Protein abundance in whole young adult Caenorhabditis elegans (wild type N2) [1-219 of 5257]

Whole wild-type (N2) C. elegans hermaphrodites were harvested as young adults and their total protein was measured by label-free mass spectrometry. These worms served as the reference proteome in a study of RNA-binding proteins and of loss of the von Hippel-Lindau tumour suppressor homologue vhl-1.

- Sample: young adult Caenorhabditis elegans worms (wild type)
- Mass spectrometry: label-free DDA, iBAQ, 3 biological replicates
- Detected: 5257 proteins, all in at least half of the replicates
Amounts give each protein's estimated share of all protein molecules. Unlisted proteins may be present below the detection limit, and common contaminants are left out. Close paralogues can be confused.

- eef-1A.1 Elongation factor 1-alpha [P53013] [16000 ppm]
- act-3/act-1 Actin-3 [P0DM42] [15000 ppm]
- ahcy-1 Adenosylhomocysteinase [P27604] [11000 ppm]
- gpd-3 Glyceraldehyde-3-phosphate dehydrogenase 3 [P17330] [9800 ppm]
- his-11/his-4 Histone H2B 1 [P04255] [8800 ppm]
- his-1 Histone H4 [P62784] [8600 ppm]
- ant-1.1 ADP/ATP translocase [O45865] [8100 ppm]
- vit-6 Vitellogenin-6 [P18948] [6800 ppm]
- rpl-21 Large ribosomal subunit protein eL21 [P34334] [6800 ppm]
- vit-5 Vitellogenin-5 [P06125] [6800 ppm]
- rpl-7 Large ribosomal subunit protein uL30 [O01802] [6700 ppm]
- lev-11 Tropomyosin isoforms a/b/d/f [Q22866] [6600 ppm]
- vit-2 Vitellogenin-2 [P05690] [6600 ppm]
- atp-2 ATP synthase subunit beta, mitochondrial [P46561] [6300 ppm]
- rps-4 Small ribosomal subunit protein eS4 [Q9N3X2] [5800 ppm]
- rpl-22 Large ribosomal subunit protein eL22 [P52819] [5700 ppm]
- rpl-36 Large ribosomal subunit protein eL36 [P49181] [5700 ppm]
- atp-1 ATP synthase subunit alpha, mitochondrial [Q9XXK1] [5700 ppm]
- pud-2.1 Up-regulated in Daf-2 domain-containing protein [G5EBF3] [5700 ppm]
- his-2 Histone H3 [P08898] [5600 ppm]
- rps-8 Small ribosomal subunit protein eS8 [P48156] [5500 ppm]
- rps-9 Small ribosomal subunit protein uS4 [Q20228] [5500 ppm]
- rps-14 Small ribosomal subunit protein uS11 [P48150] [5500 ppm]
- rpl-35 Large ribosomal subunit protein uL29 [P34662] [5200 ppm]
- rpl-10L Large ribosomal subunit protein uL16 [Q09533] [5200 ppm]
- rpl-17 Large ribosomal subunit protein uL22 [Q9BL19] [5100 ppm]
- rps-23 Small ribosomal subunit protein uS12 [Q19877] [5100 ppm]
- rpl-4 Large ribosomal subunit protein uL4 [O02056] [5100 ppm]
- unc-54 Myosin-4 [P02566] [5100 ppm]
- hsp-1 Heat shock protein hsp-1 [P09446] [5100 ppm]
- rpl-10a Large ribosomal subunit protein uL1 [Q9N4I4] [5000 ppm]
- rps-17 Small ribosomal subunit protein eS17 [O01692] [5000 ppm]
- rps-24 Small ribosomal subunit protein eS24 [Q1XFY9] [5000 ppm]
- eef-2 Elongation factor 2 [P29691] [4900 ppm]
- rpl-26 Large ribosomal subunit protein uL24 [Q19869] [4800 ppm]
- rpl-14 Large ribosomal subunit protein eL14 [Q9XVE9] [4800 ppm]
- unc-15 Paramyosin [P10567] [4700 ppm]
- rpl-7A Large ribosomal subunit protein eL8 [Q966C6] [4700 ppm]
- par-5 14-3-3-like protein 1 [P41932] [4600 ppm]
- rpl-13 Large ribosomal subunit protein eL13 [P91128] [4600 ppm]
- rpl-23A.2 Large ribosomal subunit protein uL23B [Q20647] [4600 ppm]
- rps-27 Small ribosomal subunit protein eS27 [Q9TXP0] [4500 ppm]
- rpl-5 Large ribosomal subunit protein uL18 [P49405] [4500 ppm]
- rpl-34 Large ribosomal subunit protein eL34 [A3QMC5] [4300 ppm]
- rps-3A Small ribosomal subunit protein eS1 [P48154] [4300 ppm]
- rpl-18 Large ribosomal subunit protein eL18 [O45946] [4100 ppm]
- rpl-27 Large ribosomal subunit protein eL27 [P91914] [4100 ppm]
- rps-3 Small ribosomal subunit protein uS3 [P48152] [4100 ppm]
- rps-15a Ribosomal Protein, Small subunit [O17218] [4000 ppm]
- rpl-6 Large ribosomal subunit protein eL6 [P47991] [4000 ppm]
- rpl-19 Large ribosomal subunit protein eL19 [O02639] [4000 ppm]
- tbb-2 Tubulin beta-2 chain [P52275] [4000 ppm]
- lbp-6 Fatty acid-binding protein homolog 6 [O01812] [3900 ppm]
- pud-1.2 Up-regulated in Daf-2 domain-containing protein [G5EET8] [3900 ppm]
- rpl-8 Large ribosomal subunit protein uL2 [Q9XVF7] [3900 ppm]
- rps-18 Small ribosomal subunit protein uS13 [O18240] [3900 ppm]
- F46H5.3 Probable arginine kinase F46H5.3 [Q10454] [3800 ppm]
- rps-25 Small ribosomal subunit protein eS25 [P52821] [3600 ppm]
- hsp-90 Heat shock protein 90 [Q18688] [3600 ppm]
- tct-1 Translationally-controlled tumor protein homolog [Q93573] [3600 ppm]
- adh-1 Alcohol dehydrogenase 1 [Q17334] [3500 ppm]
- rpl-32 60S ribosomal protein L32 [B7WN95] [3500 ppm]
- rpl-13A Large ribosomal subunit protein uL13 [Q27389] [3500 ppm]
- rps-2 Small ribosomal subunit protein uS5 [P51403] [3400 ppm]
- mdh-1 Malate dehydrogenase, cytoplasmic [Q9UAV5] [3400 ppm]
- rpl-31 Large ribosomal subunit protein eL31 [Q9U332] [3400 ppm]
- rpl-36A Large ribosomal subunit protein eL42 [P48166] [3300 ppm]
- rpl-35A Large ribosomal subunit protein eL33 [P49180] [3300 ppm]
- rps-6 Small ribosomal subunit protein eS6 [Q9NEN6] [3300 ppm]
- tba-2 Tubulin alpha-2 chain [P34690] [3100 ppm]
- rpl-9 Large ribosomal subunit protein uL6 [Q95Y90] [3100 ppm]
- rps-7 Small ribosomal subunit protein eS7 [Q23312] [3100 ppm]
- cts-1 Probable citrate synthase, mitochondrial [P34575] [3100 ppm]
- rpl-11.1 Large ribosomal subunit protein uL5A [Q94300] [3100 ppm]
- iff-2 Eukaryotic translation initiation factor 5A-2 [Q20751] [3100 ppm]
- pck-2 Phosphoenolpyruvate carboxykinase [GTP] [O02286] [3100 ppm]
- rpl-39 Large ribosomal subunit protein eL39 [P52814] [3000 ppm]
- vdac-1 Probable voltage-dependent anion-selective channel [Q21752] [3000 ppm]
- rpl-24 Large ribosomal subunit protein eL24 [O01868] [3000 ppm]
- eef-1G Probable elongation factor 1-gamma [P54412] [3000 ppm]
- ndk-1 Nucleoside diphosphate kinase [Q93576] [3000 ppm]
- rack-1 Small ribosomal subunit protein RACK1 [Q21215] [2900 ppm]
- d1054.10 DUF1525 domain-containing protein [Q18943] [2900 ppm]
- rps-26 Small ribosomal subunit protein eS26 [O45499] [2900 ppm]
- rpl-3 Large ribosomal subunit protein uL3 [P50880] [2900 ppm]
- far-2 Fatty-acid and retinol-binding protein 2 [P34383] [2900 ppm]
- gdh-1 Glutamate dehydrogenase [Q23621] [2900 ppm]
- rpl-12 Large ribosomal subunit protein uL11 [P61866] [2900 ppm]
- rps-11 Small ribosomal subunit protein uS17 [Q20206] [2800 ppm]
- vha-12 V-type proton ATPase subunit B 1 [Q19626] [2800 ppm]
- unc-27 Troponin I 2 [Q9GYF1] [2800 ppm]
- hsp-60 Chaperonin homolog Hsp-60, mitochondrial [P50140] [2700 ppm]
- ech-6 Probable enoyl-CoA hydratase, mitochondrial [P34559] [2700 ppm]
- rps-16 Small ribosomal subunit protein uS9 [Q22054] [2700 ppm]
- enol-1 Enolase [Q27527] [2700 ppm]
- nap-1 Nucleosome assembly protein 1-like 1 [Q19007] [2700 ppm]
- rps-13 Small ribosomal subunit protein uS15 [P51404] [2600 ppm]
- rpl-15 Large ribosomal subunit protein eL15 [P91374] [2600 ppm]
- pdi-2 Protein disulfide-isomerase 2 [Q17770] [2600 ppm]
- eef-1B.2 Probable elongation factor 1-beta/1-delta 2 [Q9U2H9] [2500 ppm]
- vha-13 V-type proton ATPase catalytic subunit A [Q9XW92] [2500 ppm]
- F01G4.6 Phosphate carrier protein, mitochondrial [P40614] [2500 ppm]
- sams-1 Probable S-adenosylmethionine synthase 1 [O17680] [2500 ppm]
- rpl-18A Large ribosomal subunit protein eL20 [O44480] [2400 ppm]
- idh-1 Isocitrate dehydrogenase [Q21032] [2400 ppm]
- CELE_Y69A2AR.18 F-ATPase gamma subunit [Q95XJ0] [2400 ppm]
- iff-1 Eukaryotic translation initiation factor 5A-1 [P34563] [2400 ppm]
- tnt-2 Troponin T [Q7Z072] [2300 ppm]
- tkt-1 transketolase [O17759] [2300 ppm]
- crt-1 Calreticulin [P27798] [2200 ppm]
- lbp-9 Cytosolic fatty-acid binding proteins domain-containing protein [Q3LFN1] [2100 ppm]
- rps-5 Small ribosomal subunit protein uS7 [P49041] [2100 ppm]
- tpi-1 Triosephosphate isomerase [Q10657] [2000 ppm]
- rpl-23 Large ribosomal subunit protein uL14 [P48158] [2000 ppm]
- msp-32 Major sperm protein 32 [P53018] [2000 ppm]
- sip-1 Stress-induced protein 1 [Q20363] [2000 ppm]
- rps-15 Small ribosomal subunit protein uS19 [Q9XVP0] [2000 ppm]
- icd-2 Nascent polypeptide-associated complex subunit alpha [Q86S66] [2000 ppm]
- cey-2 CSD domain-containing protein [P91306] [2000 ppm]
- rpl-23A.1 Large ribosomal subunit protein uL23A [P48162] [2000 ppm]
- his-74 Histone H3.3-like type 2 [Q27532] [2000 ppm]
- lec-1 32 kDa beta-galactoside-binding lectin [P36573] [1900 ppm]
- icl-1 Bifunctional glyoxylate cycle protein [Q10663] [1900 ppm]
- far-1 Fatty-acid and retinol-binding protein 1 [P34382] [1900 ppm]
- rpl-37A Large ribosomal subunit protein eL43 [Q9U2A8] [1800 ppm]
- rpl-37.2 Large ribosomal subunit protein eL37 [P49622] [1800 ppm]
- alh-8 Probable methylmalonate-semialdehyde/malonate-semialdehyde dehydrogenase [acylating], mitochondrial [P52713] [1800 ppm]
- aco-2 Probable aconitate hydratase, mitochondrial [P34455] [1800 ppm]
- CELE_W08E12.7 Peptidase M24 domain-containing protein [Q9N5B3] [1800 ppm]
- vig-1 Hyaluronan/mRNA-binding protein domain-containing protein [H2KYR1] [1800 ppm]
- aldo-2 Fructose-bisphosphate aldolase 2 [P46563] [1800 ppm]
- rpl-28 Large ribosomal subunit protein eL28 [Q21930] [1800 ppm]
- act-5 Actin [O45815] [1700 ppm]
- hmg-1.1 HMG box domain-containing protein [G5EFV4] [1700 ppm]
- mel-32 Serine hydroxymethyltransferase [P50432] [1700 ppm]
- rps-0 Small ribosomal subunit protein uS2 [P46769] [1700 ppm]
- rplp-1 Large ribosomal subunit protein P1 [P91913] [1700 ppm]
- fau-1 Ubiquitin-like domain-containing protein [Q18231] [1700 ppm]
- hsp-3 Heat shock 70 kDa protein C [P27420] [1700 ppm]
- CELE_F59B1.2 Secreted protein [O61880] [1700 ppm]
- gta-1 Probable 4-aminobutyrate aminotransferase, mitochondrial [Q21217] [1700 ppm]
- rpl-30 Large ribosomal subunit protein eL30 [Q9XWS4] [1600 ppm]
- lbp-2 Fatty acid-binding protein homolog 2 [Q20224] [1600 ppm]
- inf-1 Eukaryotic initiation factor 4A [P27639] [1600 ppm]
- pmt-2 Phosphoethanolamine N-methyltransferase 2 [Q22993] [1600 ppm]
- pdi-3 Protein disulfide-isomerase [G5ED07] [1600 ppm]
- cyn-7 Peptidyl-prolyl cis-trans isomerase 7 [P52015] [1600 ppm]
- hphd-1 Hydroxyacid-oxoacid transhydrogenase, mitochondrial [Q9U2M4] [1600 ppm]
- pat-10 EF-hand domain-containing protein [G5EF37] [1500 ppm]
- aco-1 Cytoplasmic aconitate hydratase [Q23500] [1500 ppm]
- nex-1 Annexin [G5EEA8] [1500 ppm]
- rpl-27a Large ribosomal subunit protein uL15 [Q9BKU5] [1500 ppm]
- rpl-29 60S ribosomal protein L29 [O45226] [1500 ppm]
- dim-1 Disorganized muscle protein 1 [Q18066] [1500 ppm]
- got-2.2 Aspartate aminotransferase [Q17994] [1500 ppm]
- trap-4 Translocon-associated protein subunit delta [Q9U238] [1400 ppm]
- ifb-2 Intermediate filament protein ifb-2 [Q19286] [1400 ppm]
- ucr-1 Cytochrome b-c1 complex subunit 1, mitochondrial [P98080] [1400 ppm]
- F58F12.1 ATP synthase subunit delta, mitochondrial [Q09544] [1400 ppm]
- idha-1 Probable isocitrate dehydrogenase [NAD] subunit alpha, mitochondrial [Q93714] [1400 ppm]
- pab-1 Polyadenylate-binding protein [Q9U302] [1400 ppm]
- pfn-1 Profilin-1 [Q9XW16] [1300 ppm]
- mlc-1 Myosin regulatory light chain 1 [P19625] [1300 ppm]
- asg-2 Probable ATP synthase subunit g 2, mitochondrial [Q18803] [1300 ppm]
- ran-1 GTP-binding nuclear protein ran-1 [O17915] [1300 ppm]
- prdx-2 Peroxiredoxin prdx-2 [A0A0K3AUJ9] [1300 ppm]
- acer-1 Acetyl-CoA hydrolase [Q18599] [1300 ppm]
- atp-3 Oligomycin sensitivity conferral protein [P91283] [1300 ppm]
- ttr-15 Transthyretin-like protein 15 [Q22288] [1300 ppm]
- ule-3 Uterine Lumin Expressed/locailized [Q18947] [1300 ppm]
- ctc-2 Cytochrome c oxidase subunit 2 [P24894] [1300 ppm]
- acaa-2 3-ketoacyl-CoA thiolase, mitochondrial [O45552] [1200 ppm]
- pdi-1 Protein disulfide-isomerase 1 [Q17967] [1200 ppm]
- gpd-1/gpd-4 Glyceraldehyde-3-phosphate dehydrogenase 1 [P04970] [1200 ppm]
- hsp-6 Heat shock protein hsp-6 [P11141] [1200 ppm]
- sca-1 Calcium-transporting ATPase [G5EEK8] [1200 ppm]
- lec-2 32 kDa GBP [Q20684] [1200 ppm]
- F37C4.5 Protein F37C4.5 [O44400] [1200 ppm]
- argk-1 arginine kinase [O45518] [1200 ppm]
- pyk-1 Pyruvate kinase [O17836] [1200 ppm]
- acdh-1 Short/branched chain specific acyl-CoA dehydrogenase, mitochondrial [H2KZG6] [1200 ppm]
- fbp-1 Fructose-1,6-bisphosphatase isozyme 2 [G5EBJ7] [1200 ppm]
- vha-8 V-type proton ATPase subunit E [Q95X44] [1200 ppm]
- alh-1 Aldehyde dehydrogenase domain-containing protein [Q20780] [1200 ppm]
- trap-1 Translocon-associated protein subunit alpha [Q95XT5] [1200 ppm]
- tald-1 Transaldolase [Q966C7] [1200 ppm]
- CELE_F36A2.7 Cytochrome c oxidase subunit 4 [P90860] [1200 ppm]
- etfb-1 Electron transfer flavoprotein subunit beta [Q9TXI4] [1100 ppm]
- his-24 Histone 24 [P10771] [1100 ppm]
- CELE_F29B9.11 Cytochrome c oxidase polypeptide VIIc [Q9GYI1] [1100 ppm]
- vha-2 V-type proton ATPase 16 kDa proteolipid subunit 2/3 [P34546] [1100 ppm]
- CELE_Y71F9AL.9 CUE domain-containing protein [Q9N4I3] [1100 ppm]
- rab-1 RAB family [Q9UAQ6] [1100 ppm]
- nol-56 Nucleolar protein 56 [Q21276] [1100 ppm]
- pygl-1 Alpha-1,4 glucan phosphorylase [Q9N5U1] [1100 ppm]
- lec-6 Galectin [Q9N384] [1100 ppm]
- cey-4 CSD domain-containing protein [G5EDV3] [1100 ppm]
- sec-61 [O18239] [1100 ppm]
- vha-15 Probable V-type proton ATPase subunit H 2 [Q22494] [1100 ppm]
- pcca-1 Propionyl-CoA carboxylase alpha chain, mitochondrial [Q19842] [1100 ppm]
- vgln-1 K Homology domain-containing protein [Q17832] [1100 ppm]
- mlc-3 Myosin, essential light chain [P53014] [1100 ppm]
- asp-1 Aspartic protease 1 [G5EEI4] [1100 ppm]
- T25B9.9 6-phosphogluconate dehydrogenase, decarboxylating [Q17761] [1000 ppm]
- C35B1.5 Thioredoxin domain-containing protein [O45060] [1000 ppm]
- CELE_T02G5.7 Acetyl-CoA C-acetyltransferase [Q22101] [1000 ppm]
- pck-1 Phosphoenolpyruvate carboxykinase [GTP] [O44906] [1000 ppm]
- tsn-1 Staphylococcal nuclease domain-containing protein 1 [Q19328] [1000 ppm]
- mup-2 Troponin T [Q27371] [1000 ppm]
- plp-1 Transcriptional activator plp-1 [Q94230] [1000 ppm]
- pud-3 5C820 [G5EEV5] [1000 ppm]
- cyc-2.1 Cytochrome c 2.1 [P19974] [1000 ppm]
- pas-5 Proteasome subunit alpha type-5 [Q95008] [1000 ppm]
- pgk-1 Probable phosphoglycerate kinase [P91427] [990 ppm]
- rps-10 Plectin/eS10 N-terminal domain-containing protein [O01869] [990 ppm]
- hach-1 3-hydroxyisobutyryl-CoA hydrolase, mitochondrial [Q8MNT7] [990 ppm]
- cpl-1 Cathepsin L-like [O45734] [980 ppm]
- ifb-1 Intermediate filament protein ifb-1 [Q19289] [980 ppm]
- asb-2 ATP synthase F(0) complex subunit B2, mitochondrial [Q19126] [980 ppm]

The most abundant proteins are translation elongation factors, actin, ribosomal proteins, histones and glycolytic and mitochondrial ATP-synthase enzymes, as expected for a whole animal. Vitellogenins (vit-2, vit-5, vit-6), the yolk proteins made in the adult intestine for the oocytes, rank near the top. Body-wall muscle proteins such as myosin (unc-54), paramyosin (unc-15) and tropomyosin (lev-11) are also prominent.